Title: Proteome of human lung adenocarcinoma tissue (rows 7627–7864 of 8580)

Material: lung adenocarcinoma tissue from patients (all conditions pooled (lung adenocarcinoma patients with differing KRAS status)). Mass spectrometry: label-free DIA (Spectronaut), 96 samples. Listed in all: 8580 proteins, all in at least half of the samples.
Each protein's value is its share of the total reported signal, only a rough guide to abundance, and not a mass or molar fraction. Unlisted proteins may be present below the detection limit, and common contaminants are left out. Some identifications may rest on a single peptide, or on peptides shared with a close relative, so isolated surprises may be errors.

  SLC25A42, Mitochondrial coenzyme A transporter SLC25A42 [Q86VD7]	5.1 ppm, found in 61 of 96
  NDNF, Protein NDNF [Q8TB73]	5.1 ppm, found in 62 of 96
  ALPP, Alkaline phosphatase, placental type [P05187]	5.1 ppm, found in 59 of 96
  CNKSR1, Connector enhancer of kinase suppressor of ras 1 [Q969H4]	5.1 ppm, found in 75 of 96
  ELOF1, Transcription elongation factor 1 homolog [P60002]	5.1 ppm, found in 66 of 96
  ABHD17B, Alpha/beta hydrolase domain-containing protein 17B [Q5VST6]	5.1 ppm, found in 56 of 96
  ADAM8, Disintegrin and metalloproteinase domain-containing protein 8 [P78325]	5.1 ppm, found in 76 of 96
  PDE4D, 3',5'-cyclic-AMP phosphodiesterase 4D [Q08499]	5.1 ppm, found in 69 of 96
  TBC1D7, TBC1 domain family member 7 [Q9P0N9]	5.1 ppm, found in 80 of 96
  SLC25A30, Kidney mitochondrial carrier protein 1 [Q5SVS4]	5.1 ppm, found in 61 of 96
  SH3BP5L, SH3 domain-binding protein 5-like [Q7L8J4]	5.1 ppm, found in 85 of 96
  SENP7, Sentrin-specific protease 7 [Q9BQF6]	5.1 ppm, found in 61 of 96
  PRMT6, Protein arginine N-methyltransferase 6 [Q96LA8]	5.1 ppm, found in 64 of 96
  RAP1GAP2, Rap1 GTPase-activating protein 2 [Q684P5]	5.1 ppm, found in 70 of 96
  GPSM1, G-protein-signaling modulator 1 [Q86YR5]	5 ppm, found in 72 of 96
  MACO1, Macoilin [Q8N5G2]	5 ppm, found in 80 of 96
  H3-3A, Histone H3.3 [P84243]	5 ppm, found in 80 of 96
  UNC119, Protein unc-119 homolog A [Q13432]	5 ppm, found in 58 of 96
  GOLGA7B, Golgin subfamily A member 7B [Q2TAP0]	5 ppm, found in 71 of 96
  CLDN1, Claudin-1 [O95832]	5 ppm, found in 59 of 96
  CMKLR1, Chemerin-like receptor 1 [Q99788]	5 ppm, found in 64 of 96
  DENND4A, C-myc promoter-binding protein [Q7Z401]	5 ppm, found in 94 of 96
  MBOAT1, Membrane-bound glycerophospholipid O-acyltransferase 1 [Q6ZNC8]	5 ppm, found in 68 of 96
  MTFR1, Mitochondrial fission regulator 1 [Q15390]	5 ppm, found in 67 of 96
  TACC3, Transforming acidic coiled-coil-containing protein 3 [Q9Y6A5]	5 ppm, found in 81 of 96
  TLCD3A, TLC domain-containing protein 3A [Q8TBR7]	5 ppm, found in 61 of 96
  TRANK1, TPR and ankyrin repeat-containing protein 1 [O15050]	5 ppm, found in 70 of 96
  CMTR2, Cap-specific mRNA (nucleoside-2'-O-)-methyltransferase 2 [Q8IYT2]	5 ppm, found in 83 of 96
  CHRD, Chordin [Q9H2X0]	5 ppm, found in 59 of 96
  HECTD4, Probable E3 ubiquitin-protein ligase HECTD4 [Q9Y4D8]	5 ppm, found in 77 of 96
  SECISBP2L, Selenocysteine insertion sequence-binding protein 2-like [Q93073]	5 ppm, found in 62 of 96
  TBC1D8, TBC1 domain family member 8 [O95759]	5 ppm, found in 82 of 96
  DDC, Aromatic-L-amino-acid decarboxylase [P20711]	5 ppm, found in 55 of 96
  B4GALNT3, Beta-1,4-N-acetylgalactosaminyltransferase 3 [Q6L9W6]	5 ppm, found in 56 of 96
  PLK2, Serine/threonine-protein kinase PLK2 [Q9NYY3]	5 ppm, found in 54 of 96
  METTL5, rRNA N(6)-adenosine-methyltransferase METTL5 [Q9NRN9]	5 ppm, found in 68 of 96
  POLR1B, DNA-directed RNA polymerase I subunit RPA2 [Q9H9Y6]	5 ppm, found in 89 of 96
  ATF2, Cyclic AMP-dependent transcription factor ATF-2 [P15336]	5 ppm, found in 80 of 96
  MAP3K3, Mitogen-activated protein kinase kinase kinase 3 [Q99759]	5 ppm, found in 50 of 96
  PRPH, Peripherin [P41219]	5 ppm, found in 60 of 96
  SPRED1, Sprouty-related, EVH1 domain-containing protein 1 [Q7Z699]	5 ppm, found in 53 of 96
  CCNT1, Cyclin-T1 [O60563]	4.9 ppm, found in 91 of 96
  HACE1, E3 ubiquitin-protein ligase HACE1 [Q8IYU2]	4.9 ppm, found in 78 of 96
  TRIM38, E3 ubiquitin-protein ligase TRIM38 [O00635]	4.9 ppm, found in 92 of 96
  IRF8, Interferon regulatory factor 8 [Q02556]	4.9 ppm, found in 78 of 96
  ZNF384, Zinc finger protein 384 [Q8TF68]	4.9 ppm, found in 84 of 96
  LEF1, Lymphoid enhancer-binding factor 1 [Q9UJU2]	4.9 ppm, found in 52 of 96
  MANBAL, Protein MANBAL [Q9NQG1]	4.9 ppm, found in 92 of 96
  NAV1, Neuron navigator 1 [Q8NEY1]	4.9 ppm, found in 75 of 96
  BBS7, BBSome complex member BBS7 [Q8IWZ6]	4.9 ppm, found in 66 of 96
  SEZ6L2, Seizure 6-like protein 2 [Q6UXD5]	4.9 ppm, found in 66 of 96
  CUEDC1, CUE domain-containing protein 1 [Q9NWM3]	4.9 ppm, found in 70 of 96
  DCP2, m7GpppN-mRNA hydrolase [Q8IU60]	4.9 ppm, found in 92 of 96
  RAD17, Cell cycle checkpoint protein RAD17 [O75943]	4.9 ppm, found in 77 of 96
  PIK3IP1, Phosphoinositide-3-kinase-interacting protein 1 [Q96FE7]	4.9 ppm, found in 79 of 96
  FOLH1, Glutamate carboxypeptidase 2 [Q04609]	4.9 ppm, found in 81 of 96
  ANGEL2, Protein angel homolog 2 [Q5VTE6]	4.9 ppm, found in 57 of 96
  ATP13A4, Probable cation-transporting ATPase 13A4 [Q4VNC1]	4.9 ppm, found in 74 of 96
  GXYLT1, Glucoside xylosyltransferase 1 [Q4G148]	4.9 ppm, found in 91 of 96
  FRY, Protein furry homolog [Q5TBA9]	4.9 ppm, found in 92 of 96
  OGFRL1, Opioid growth factor receptor-like protein 1 [Q5TC84]	4.9 ppm, found in 77 of 96
  RBM45, RNA-binding protein 45 [Q8IUH3]	4.9 ppm, found in 78 of 96
  CHD1, Chromodomain-helicase-DNA-binding protein 1 [O14646]	4.9 ppm, found in 83 of 96
  NR1H2, Oxysterols receptor LXR-beta [P55055]	4.9 ppm, found in 71 of 96
  CASS4, Cas scaffolding protein family member 4 [Q9NQ75]	4.9 ppm, found in 57 of 96
  MAPK7, Mitogen-activated protein kinase 7 [Q13164]	4.9 ppm, found in 85 of 96
  GRM1, Metabotropic glutamate receptor 1 [Q13255]	4.9 ppm, found in 82 of 96
  REPS2, RalBP1-associated Eps domain-containing protein 2 [Q8NFH8]	4.9 ppm, found in 94 of 96
  MADD, MAP kinase-activating death domain protein [Q8WXG6]	4.9 ppm, found in 94 of 96
  SLC25A44, Solute carrier family 25 member 44 [Q96H78]	4.9 ppm, found in 85 of 96
  SLC39A14, Metal cation symporter ZIP14 [Q15043]	4.9 ppm, found in 74 of 96
  CD6, T-cell differentiation antigen CD6 [P30203]	4.9 ppm, found in 92 of 96
  TMC6, Transmembrane channel-like protein 6 [Q7Z403]	4.8 ppm, found in 70 of 96
  CD27, CD27 antigen [P26842]	4.8 ppm, found in 60 of 96
  KDM3A, Lysine-specific demethylase 3A [Q9Y4C1]	4.8 ppm, found in 52 of 96
  ARHGAP10, Rho GTPase-activating protein 10 [A1A4S6]	4.8 ppm, found in 78 of 96
  LMBRD2, G-protein coupled receptor-associated protein LMBRD2 [Q68DH5]	4.8 ppm, found in 78 of 96
  CDK14, Cyclin-dependent kinase 14 [O94921]	4.8 ppm, found in 62 of 96
  PDGFB, Platelet-derived growth factor subunit B [P01127]	4.8 ppm, found in 69 of 96
  MTRES1, Mitochondrial transcription rescue factor 1 [Q9P0P8]	4.8 ppm, found in 83 of 96
  NGDN, Neuroguidin [Q8NEJ9]	4.8 ppm, found in 84 of 96
  CAMSAP2, Calmodulin-regulated spectrin-associated protein 2 [Q08AD1]	4.8 ppm, found in 95 of 96
  CHD5, Chromodomain-helicase-DNA-binding protein 5 [Q8TDI0]	4.8 ppm, found in 72 of 96
  ARID4B, AT-rich interactive domain-containing protein 4B [Q4LE39]	4.8 ppm, found in 78 of 96
  DNAH5, Dynein axonemal heavy chain 5 [Q8TE73]	4.8 ppm, found in 69 of 96
  LIPT2, Octanoyl-[acyl-carrier-protein]:protein N-octanoyltransferase LIPT2, mitochondrial [A6NK58]	4.8 ppm, found in 68 of 96
  SPATA13, Spermatogenesis-associated protein 13 [Q96N96]	4.8 ppm, found in 85 of 96
  HMG20B, SWI/SNF-related matrix-associated actin-dependent regulator of chromatin subfamily E member 1-related [Q9P0W2]	4.8 ppm, found in 56 of 96
  STON1, Stonin-1 [Q9Y6Q2]	4.8 ppm, found in 76 of 96
  TSKU, Tsukushi [Q8WUA8]	4.8 ppm, found in 59 of 96
  CHPF2, Chondroitin sulfate glucuronyltransferase [Q9P2E5]	4.8 ppm, found in 86 of 96
  GSTM4, Glutathione S-transferase Mu 4 [Q03013]	4.8 ppm, found in 66 of 96
  AS3MT, Arsenite methyltransferase [Q9HBK9]	4.8 ppm, found in 72 of 96
  WDR6, tRNA (34-2'-O)-methyltransferase regulator WDR6 [Q9NNW5]	4.7 ppm, found in 91 of 96
  TNFSF10, Tumor necrosis factor ligand superfamily member 10 [P50591]	4.7 ppm, found in 90 of 96
  EPG5, Ectopic P granules protein 5 homolog [Q9HCE0]	4.7 ppm, found in 77 of 96
  NSD3, Histone-lysine N-methyltransferase NSD3 [Q9BZ95]	4.7 ppm, found in 91 of 96
  OSBPL7, Oxysterol-binding protein-related protein 7 [Q9BZF2]	4.7 ppm, found in 80 of 96
  ZBTB21, Zinc finger and BTB domain-containing protein 21 [Q9ULJ3]	4.7 ppm, found in 66 of 96
  RIOK2, Serine/threonine-protein kinase RIO2 [Q9BVS4]	4.7 ppm, found in 89 of 96
  PHETA2, Sesquipedalian-2 [Q6ICB4]	4.7 ppm, found in 71 of 96
  ZNF787, Zinc finger protein 787 [Q6DD87]	4.7 ppm, found in 95 of 96
  MTMR7, Phosphatidylinositol-3-phosphate phosphatase MTMR7 [Q9Y216]	4.7 ppm, found in 51 of 96
  ST6GAL1, Beta-galactoside alpha-2,6-sialyltransferase 1 [P15907]	4.7 ppm, found in 76 of 96
  MRPL32, Large ribosomal subunit protein bL32m [Q9BYC8]	4.7 ppm, found in 85 of 96
  MSL3, MSL complex subunit 3 [Q8N5Y2]	4.7 ppm, found in 85 of 96
  PHACTR2, Phosphatase and actin regulator 2 [O75167]	4.7 ppm, found in 95 of 96
  MAP4K2, Mitogen-activated protein kinase kinase kinase kinase 2 [Q12851]	4.7 ppm, found in 71 of 96
  SLC2A13, Proton myo-inositol cotransporter [Q96QE2]	4.7 ppm, found in 85 of 96
  CSNK1G3, Casein kinase I isoform gamma-3 [Q9Y6M4]	4.7 ppm, found in 61 of 96
  DNAJC21, DnaJ homolog subfamily C member 21 [Q5F1R6]	4.7 ppm, found in 95 of 96
  TMEM175, Endosomal/lysosomal proton channel TMEM175 [Q9BSA9]	4.7 ppm, found in 88 of 96
  TAF5L, TAF5-like RNA polymerase II p300/CBP-associated factor-associated factor 65 kDa subunit 5L [O75529]	4.7 ppm, found in 90 of 96
  HSPBAP1, HSPB1-associated protein 1 [Q96EW2]	4.7 ppm, found in 68 of 96
  INIP, SOSS complex subunit C [Q9NRY2]	4.7 ppm, found in 95 of 96
  MTURN, Maturin [Q8N3F0]	4.7 ppm, found in 81 of 96
  MAGI3, Membrane-associated guanylate kinase, WW and PDZ domain-containing protein 3 [Q5TCQ9]	4.7 ppm, found in 77 of 96
  NCOA6, Nuclear receptor coactivator 6 [Q14686]	4.7 ppm, found in 89 of 96
  FBH1, F-box DNA helicase 1 [Q8NFZ0]	4.7 ppm, found in 80 of 96
  KDM6A, Lysine-specific demethylase 6A [O15550]	4.7 ppm, found in 83 of 96
  CCDC91, Coiled-coil domain-containing protein 91 [Q7Z6B0]	4.7 ppm, found in 72 of 96
  ACVRL1, Activin receptor type-1-like [P37023]	4.7 ppm, found in 70 of 96
  PLD2, Phospholipase D2 [O14939]	4.7 ppm, found in 94 of 96
  NAPEPLD, N-acyl-phosphatidylethanolamine-hydrolyzing phospholipase D [Q6IQ20]	4.7 ppm, found in 57 of 96
  PRKAR1B, cAMP-dependent protein kinase type I-beta regulatory subunit [P31321]	4.6 ppm, found in 76 of 96
  CDKN1C, Cyclin-dependent kinase inhibitor 1C [P49918]	4.6 ppm, found in 63 of 96
  CACUL1, CDK2-associated and cullin domain-containing protein 1 [Q86Y37]	4.6 ppm, found in 64 of 96
  ZDHHC17, Palmitoyltransferase ZDHHC17 [Q8IUH5]	4.6 ppm, found in 82 of 96
  MB21D2, Nucleotidyltransferase MB21D2 [Q8IYB1]	4.6 ppm, found in 79 of 96
  KDM2B, Lysine-specific demethylase 2B [Q8NHM5]	4.6 ppm, found in 55 of 96
  NLRP7, NACHT, LRR and PYD domains-containing protein 7 [Q8WX94]	4.6 ppm, found in 54 of 96
  TRAF1, TNF receptor-associated factor 1 [Q13077]	4.6 ppm, found in 81 of 96
  SUMO3, Small ubiquitin-related modifier 3 [P55854]	4.6 ppm, found in 92 of 96
  FAR1, Fatty acyl-CoA reductase 1 [Q8WVX9]	4.6 ppm, found in 84 of 96
  MDN1, Midasin [Q9NU22]	4.6 ppm
  GLT8D2, Glycosyltransferase 8 domain-containing protein 2 [Q9H1C3]	4.6 ppm, found in 81 of 96
  PEDS1, Plasmanylethanolamine desaturase 1 [A5PLL7]	4.6 ppm, found in 90 of 96
  FAM221B, Protein FAM221B [A6H8Z2]	4.6 ppm, found in 48 of 96
  KDM1B, Lysine-specific histone demethylase 2 [Q8NB78]	4.6 ppm, found in 87 of 96
  SYNGR3, Synaptogyrin-3 [O43761]	4.6 ppm, found in 52 of 96
  TRUB2, Pseudouridylate synthase TRUB2, mitochondrial [O95900]	4.6 ppm, found in 73 of 96
  SERINC3, Serine incorporator 3 [Q13530]	4.6 ppm, found in 53 of 96
  GABARAPL1, Gamma-aminobutyric acid receptor-associated protein-like 1 [Q9H0R8]	4.6 ppm, found in 51 of 96
  PJA2, E3 ubiquitin-protein ligase Praja-2 [O43164]	4.6 ppm, found in 94 of 96
  UBR3, E3 ubiquitin-protein ligase UBR3 [Q6ZT12]	4.6 ppm, found in 81 of 96
  CNTRL, Centriolin [Q7Z7A1]	4.6 ppm, found in 72 of 96
  RNF169, E3 ubiquitin-protein ligase RNF169 [Q8NCN4]	4.6 ppm, found in 59 of 96
  FAM133B, Protein FAM133B [Q5BKY9]	4.6 ppm, found in 57 of 96
  PCDHGC3, Protocadherin gamma-C3 [Q9UN70]	4.6 ppm, found in 69 of 96
  CA8, Carbonic anhydrase-related protein [P35219]	4.6 ppm, found in 51 of 96
  NHEJ1, Non-homologous end-joining factor 1 [Q9H9Q4]	4.6 ppm, found in 92 of 96
  ATF7, Cyclic AMP-dependent transcription factor ATF-7 [P17544]	4.6 ppm, found in 80 of 96
  LEPROT, Leptin receptor gene-related protein [O15243]	4.6 ppm, found in 88 of 96
  DGKQ, Diacylglycerol kinase theta [P52824]	4.6 ppm
  FURIN, Furin [P09958]	4.6 ppm, found in 60 of 96
  THADA, tRNA (32-2'-O)-methyltransferase regulator THADA [Q6YHU6]	4.5 ppm, found in 86 of 96
  TSR3, 18S rRNA aminocarboxypropyltransferase [Q9UJK0]	4.5 ppm, found in 79 of 96
  AFTPH, Aftiphilin [Q6ULP2]	4.5 ppm, found in 95 of 96
  ZMYND11, Zinc finger MYND domain-containing protein 11 [Q15326]	4.5 ppm, found in 75 of 96
  MARF1, Meiosis regulator and mRNA stability factor 1 [Q9Y4F3]	4.5 ppm, found in 55 of 96
  EFS, Embryonal Fyn-associated substrate [O43281]	4.5 ppm, found in 54 of 96
  ABCC10, ATP-binding cassette sub-family C member 10 [Q5T3U5]	4.5 ppm, found in 78 of 96
  CABLES1, CDK5 and ABL1 enzyme substrate 1 [Q8TDN4]	4.5 ppm, found in 48 of 96
  TSC1, Hamartin [Q92574]	4.5 ppm, found in 93 of 96
  SAAL1, Protein SAAL1 [Q96ER3]	4.5 ppm, found in 75 of 96
  EIF4EBP2, Eukaryotic translation initiation factor 4E-binding protein 2 [Q13542]	4.5 ppm, found in 90 of 96
  IRF6, Interferon regulatory factor 6 [O14896]	4.5 ppm, found in 80 of 96
  ATG4A, Cysteine protease ATG4A [Q8WYN0]	4.5 ppm, found in 72 of 96
  SLC9A7, Sodium/hydrogen exchanger 7 [Q96T83]	4.5 ppm, found in 74 of 96
  PKD2, Polycystin-2 [Q13563]	4.5 ppm, found in 88 of 96
  INHBC, Inhibin beta C chain [P55103]	4.5 ppm, found in 59 of 96
  WDR83, WD repeat domain-containing protein 83 [Q9BRX9]	4.5 ppm, found in 69 of 96
  KIDINS220, Kinase D-interacting substrate of 220 kDa [Q9ULH0]	4.5 ppm, found in 71 of 96
  CERCAM, Inactive glycosyltransferase 25 family member 3 [Q5T4B2]	4.5 ppm, found in 56 of 96
  SLC35A1, CMP-sialic acid transporter [P78382]	4.5 ppm, found in 75 of 96
  F7, Coagulation factor VII [P08709]	4.5 ppm, found in 69 of 96
  CDYL, Chromodomain Y-like protein [Q9Y232]	4.5 ppm, found in 76 of 96
  HNF1B, Hepatocyte nuclear factor 1-beta [P35680]	4.5 ppm, found in 60 of 96
  MRPL51, Large ribosomal subunit protein mL51 [Q4U2R6]	4.5 ppm, found in 78 of 96
  DSN1, Kinetochore-associated protein DSN1 homolog [Q9H410]	4.5 ppm, found in 71 of 96
  NFRKB, Nuclear factor related to kappa-B-binding protein [Q6P4R8]	4.5 ppm, found in 85 of 96
  LYSMD1, LysM and putative peptidoglycan-binding domain-containing protein 1 [Q96S90]	4.5 ppm, found in 62 of 96
  MMRN1, Multimerin-1 [Q13201]	4.5 ppm, found in 91 of 96
  SP3, Transcription factor Sp3 [Q02447]	4.5 ppm
  SMIM12, Small integral membrane protein 12 [Q96EX1]	4.4 ppm, found in 89 of 96
  FAM20C, Extracellular serine/threonine protein kinase FAM20C [Q8IXL6]	4.4 ppm, found in 55 of 96
  DDX59, Probable ATP-dependent RNA helicase DDX59 [Q5T1V6]	4.4 ppm, found in 88 of 96
  SNX20, Sorting nexin-20 [Q7Z614]	4.4 ppm, found in 76 of 96
  RELL1, RELT-like protein 1 [Q8IUW5]	4.4 ppm, found in 74 of 96
  MED31, Mediator of RNA polymerase II transcription subunit 31 [Q9Y3C7]	4.4 ppm, found in 72 of 96
  MUL1, Mitochondrial ubiquitin ligase activator of NFKB 1 [Q969V5]	4.4 ppm, found in 73 of 96
  RSL24D1, Probable ribosome biogenesis protein RLP24 [Q9UHA3]	4.4 ppm, found in 51 of 96
  XPR1, Solute carrier family 53 member 1 [Q9UBH6]	4.4 ppm, found in 58 of 96
  TNIP2, TNFAIP3-interacting protein 2 [Q8NFZ5]	4.4 ppm, found in 85 of 96
  HYCC2, Hyccin 2 [Q8IXS8]	4.4 ppm, found in 69 of 96
  SYNC, Syncoilin [Q9H7C4]	4.4 ppm, found in 65 of 96
  RAD9A, Cell cycle checkpoint control protein RAD9A [Q99638]	4.4 ppm, found in 81 of 96
  PAGR1, PAXIP1-associated glutamate-rich protein 1 [Q9BTK6]	4.4 ppm, found in 70 of 96
  CRPPA, D-ribitol-5-phosphate cytidylyltransferase [A4D126]	4.4 ppm, found in 74 of 96
  CNTN1, Contactin-1 [Q12860]	4.4 ppm, found in 79 of 96
  CFAP418, Cilia- and flagella-associated protein 418 [Q96NL8]	4.4 ppm, found in 57 of 96
  NEO1, Neogenin [Q92859]	4.4 ppm, found in 84 of 96
  CFAP410, Cilia- and flagella-associated protein 410 [O43822]	4.4 ppm, found in 89 of 96
  ANKH, Mineralization regulator ANKH [Q9HCJ1]	4.4 ppm, found in 62 of 96
  SSH1, Protein phosphatase Slingshot homolog 1 [Q8WYL5]	4.4 ppm, found in 73 of 96
  FAM89B, Leucine repeat adapter protein 25 [Q8N5H3]	4.4 ppm, found in 90 of 96
  PPP1R14C, Protein phosphatase 1 regulatory subunit 14C [Q8TAE6]	4.4 ppm, found in 66 of 96
  WDR47, WD repeat-containing protein 47 [O94967]	4.4 ppm, found in 82 of 96
  RPS6KA2, Ribosomal protein S6 kinase alpha-2 [Q15349]	4.3 ppm, found in 49 of 96
  TMCC3, Transmembrane and coiled-coil domain protein 3 [Q9ULS5]	4.3 ppm, found in 59 of 96
  MCUB, Calcium uniporter regulatory subunit MCUb, mitochondrial [Q9NWR8]	4.3 ppm, found in 64 of 96
  NFATC3, Nuclear factor of activated T-cells, cytoplasmic 3 [Q12968]	4.3 ppm, found in 64 of 96
  EPHA7, Ephrin type-A receptor 7 [Q15375]	4.3 ppm, found in 55 of 96
  VSTM2L, V-set and transmembrane domain-containing protein 2-like protein [Q96N03]	4.3 ppm, found in 64 of 96
  SPECC1, Cytospin-B [Q5M775]	4.3 ppm, found in 93 of 96
  BOLA3, BolA-like protein 3 [Q53S33]	4.3 ppm, found in 63 of 96
  TMEM129, E3 ubiquitin-protein ligase TM129 [A0AVI4]	4.3 ppm, found in 69 of 96
  RC3H1, Roquin-1 [Q5TC82]	4.3 ppm, found in 65 of 96
  FAM118A, Protein FAM118A [Q9NWS6]	4.3 ppm, found in 72 of 96
  ZNF687, Zinc finger protein 687 [Q8N1G0]	4.3 ppm, found in 85 of 96
  TNFAIP3, Tumor necrosis factor alpha-induced protein 3 [P21580]	4.3 ppm, found in 69 of 96
  DDX19B, ATP-dependent RNA helicase DDX19B [Q9UMR2]	4.3 ppm, found in 86 of 96
  RFX3, Transcription factor RFX3 [P48380]	4.3 ppm, found in 79 of 96
  CAPN13, Calpain-13 [Q6MZZ7]	4.3 ppm, found in 66 of 96
  SLC36A1, Proton-coupled amino acid transporter 1 [Q7Z2H8]	4.3 ppm, found in 82 of 96
  PLEKHG3, Pleckstrin homology domain-containing family G member 3 [A1L390]	4.3 ppm, found in 61 of 96
  NDOR1, NADPH-dependent diflavin oxidoreductase 1 [Q9UHB4]	4.3 ppm, found in 60 of 96
  SZT2, KICSTOR complex protein SZT2 [Q5T011]	4.3 ppm, found in 89 of 96
  CCDC137, Coiled-coil domain-containing protein 137 [Q6PK04]	4.3 ppm, found in 52 of 96
  PCF11, Pre-mRNA cleavage complex 2 protein Pcf11 [O94913]	4.3 ppm, found in 83 of 96
  ROS1, Proto-oncogene tyrosine-protein kinase ROS [P08922]	4.2 ppm, found in 60 of 96
  SIPA1L1, Signal-induced proliferation-associated 1-like protein 1 [O43166]	4.2 ppm, found in 61 of 96
  APBA3, Amyloid-beta A4 precursor protein-binding family A member 3 [O96018]	4.2 ppm, found in 57 of 96
  ENPP2, Autotaxin [Q13822]	4.2 ppm, found in 78 of 96
  BOD1, Biorientation of chromosomes in cell division protein 1 [Q96IK1]	4.2 ppm, found in 69 of 96
  SAV1, Protein salvador homolog 1 [Q9H4B6]	4.2 ppm, found in 65 of 96
  NSMCE2, E3 SUMO-protein ligase NSE2 [Q96MF7]	4.2 ppm, found in 71 of 96
  MFSD8, Major facilitator superfamily domain-containing protein 8 [Q8NHS3]	4.2 ppm, found in 68 of 96